Title: Escherichia coli cspC (Cold shock-like protein CspC)

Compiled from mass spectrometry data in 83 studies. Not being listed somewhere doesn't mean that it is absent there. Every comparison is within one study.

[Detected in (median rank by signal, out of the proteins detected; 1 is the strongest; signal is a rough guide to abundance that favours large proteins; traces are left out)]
- biofilm | no. 16 of 2100 (2 studies, 4 to 27)
- cultured cells (Escherichia coli with Piromyces finnis) | no. 67 of 1600 (1 study)
- cultured cells (Escherichia coli with Escherichia phage hildybeyeler) | no. 92 of 2400 (1 study)
- cultured cells (Escherichia coli with Eggerthella lenta) | no. 94 of 1300 (1 study)
- cultured cells | no. 110 of 1600 (67 studies, middle half 56 to 190)
- adhered cells | no. 98 of 1000 (1 study)
- cultured cells (Escherichia coli with Escherichia virus T7) | no. 280 of 2700 (1 study)
- SNU-C5 cells (Homo sapiens with Escherichia coli) | no. 3900 of 9100 (1 study)

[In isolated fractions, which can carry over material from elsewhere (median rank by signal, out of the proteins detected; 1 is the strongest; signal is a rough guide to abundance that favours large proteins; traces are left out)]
- cultured cells, insoluble fraction | no. 17 of 1900 (3 studies, 15 to 170)
- cultured cells, Tris-soluble fraction | no. 20 of 830 (1 study)
- cultured cells, OOPS interphase | no. 25 of 1100 (1 study)
- cultured cells, ribosomes | no. 42 of 660 (1 study)
- cultured cells, biomineralized gold nanoparticles | no. 25 of 230 (1 study)
- cultured cells, cell surface | no. 63 of 700 (1 study)
- cultured cells, soluble fraction | no. 240 of 2100 (1 study)
- colony biofilm, outer membrane and extracellular matrix | no. 150 of 610 (1 study)
- culture medium (Escherichia phage lambda with Escherichia coli) | no. 370 of 1500 (1 study)

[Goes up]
- reduced CM-AMP1 (sub-lethal) vs untreated, in Escherichia coli K-12 cultures: 1.6x (n=5)
- EPEC-1 TirAA infection (2 h) vs uninfected, in human SNU-C5 colorectal cancer cells: 200x (n=2)

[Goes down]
- human serum vs RPMI medium, 2 h, in Escherichia coli clinical strain B36 cells: 1.7x (n=6)
- human serum vs RPMI medium, 2 h, in Escherichia coli clinical strain MS14384 cells: 2.2x (n=6)
- human serum vs RPMI medium, 2 h, in Escherichia coli clinical strain MS14387 cells: 2.3x (n=6)
- RNase digestion vs no RNase, in OOPS interphase (protein-RNA adducts) from UV-cross-linked Escherichia coli cells: 2.5x (n=4)
- nitroxoline-resistant mutant M10 vs wild type, in Escherichia coli ATCC 25922 grown to early stationary phase in Mueller-Hinton broth: 1.7x (n=4)
- 0.95 mM glyphosate from start (chronic) vs vehicle control, in Escherichia coli K-12 MG1655 cultures in minimal medium: 1.5x (n=3)
- K4M* strain vs K4e parental strain, during mevalonate production, in engineered formatotrophic Escherichia coli K4 strains carrying the mevalonate pathway plasmid: 1.6x (n=4)
- evolved K4Me1 vs K4e parental strain, during mevalonate production, in engineered formatotrophic Escherichia coli K4 strains carrying the mevalonate pathway plasmid: 2.1x (n=4)
- evolved K4Me2 vs K4e parental strain, during mevalonate production, in engineered formatotrophic Escherichia coli K4 strains carrying the mevalonate pathway plasmid: 1.8x (n=4)
- evolved clones after 18 rounds of adaptive evolution vs starting unevolved strain, in engineered fermentation-deficient Escherichia coli CM15 strain expressing the rBOX fatty-alcohol pathway, grown on glucose in M9 medium: 3.4x (n=3)
- Resc4 expression vs natural metC expression, in soluble fraction of E. coli delta metC cells grown in minimal medium to stationary phase: 1.5x (n=3)

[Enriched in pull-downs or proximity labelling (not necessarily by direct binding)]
- Ap3A photoaffinity probe with UV vs beads only, in streptavidin pull-downs from wild-type Escherichia coli cell lysate: 5.9x (n=3)
- Ap3A photoaffinity probe vs control compound con-1, in streptavidin pull-downs from wild-type Escherichia coli cell lysate: 6.9x (n=3)
- Ap3A photoaffinity probe with UV vs without UV, in streptavidin pull-downs from wild-type Escherichia coli cell lysate: 7.1x (n=3)
- DXPS-ABP 1 adduct pull-down vs biotin control, in pull-downs from Escherichia coli MG1655 lysate with immobilized DXPS-ABP 1 adducts: 3x (n=3, technical repeats)